**Structural maintenance of chromosomes protein 1 (him-1), Caenorhabditis elegans**

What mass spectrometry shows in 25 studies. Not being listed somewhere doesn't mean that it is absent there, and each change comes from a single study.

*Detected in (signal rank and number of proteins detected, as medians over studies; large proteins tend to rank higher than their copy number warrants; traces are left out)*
  young adult; rank 810 of 5200 (2 studies, 660 to 970)
  whole animal; rank 1400 of 5000 (3 studies, 1200 to 1400)
  whole organism; rank 1400 of 4100 (6 studies, 1100 to 2100)
  gonad; rank 1100 of 2500 (1 study)
  L4 larva; rank 1700 of 3800 (2 studies, 1000 to 2500)
  larva; rank 1700 of 3300 (1 study)
  gravid adult; rank 1900 of 3400 (1 study)
  whole body; rank 2600 of 5200 (6 studies, 1600 to 3600)
  dauer larva; rank 2000 of 3100 (1 study)

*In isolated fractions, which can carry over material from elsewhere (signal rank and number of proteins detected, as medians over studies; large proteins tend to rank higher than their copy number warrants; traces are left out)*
  whole-animal lysate, insoluble fraction; rank 570 of 2700 (1 study)
  whole-animal lysate, soluble fraction; rank 1100 of 4000 (1 study)

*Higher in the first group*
  insoluble protein aggregates from Caenorhabditis elegans | day 6 vs day 0, wild type | 1.7× (n=3)
  whole adult Caenorhabditis elegans worms fed E. coli HT115 | adult day 12 vs adult day 2, both control RNAi | 1.5× (n=5)

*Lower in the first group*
  single whole aged Caenorhabditis elegans worms | mobility class C vs mobility class A | 1.6× (n=10)
  whole adult C. elegans worms | daf-2(e1370) vs wild type, both at day 15 of adulthood | 2.5× (n=4)

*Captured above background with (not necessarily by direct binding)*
  antiserum co-immunoprecipitations from lysate of mixed-stage Caenorhabditis elegans worms | Sip1 pull-down vs pre-immune serum control, at 20 °C | 2.4× (n=3)
  antiserum co-immunoprecipitations from lysate of mixed-stage Caenorhabditis elegans worms | Hsp16.2 pull-down vs pre-immune serum control, at 20 °C | 3.3× (n=3)
  TurboID proximity-labelling pull-downs from adult Caenorhabditis elegans | TurboID::NPP-14 pull-down vs TurboID::PIE-1 3'UTR control | 4.8× (n=3)

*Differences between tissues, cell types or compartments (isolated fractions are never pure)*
  Caenorhabditis elegans | gonad vs intestine, tissue pooled from five worms | quantified only in gonad, 5 worms (n=4)